## Uncharacterized protein (Tc00.1047053508809.40) in Trypanosoma cruzi

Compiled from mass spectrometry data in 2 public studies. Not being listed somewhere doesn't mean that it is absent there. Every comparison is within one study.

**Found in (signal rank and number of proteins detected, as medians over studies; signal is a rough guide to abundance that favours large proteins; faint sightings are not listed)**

  epimastigotes	no. 1700 of 7500 (1 study)
  cultured cells	no. 1200 of 1900 (1 study)
  trypomastigotes	no. 2300 of 3400 (1 study)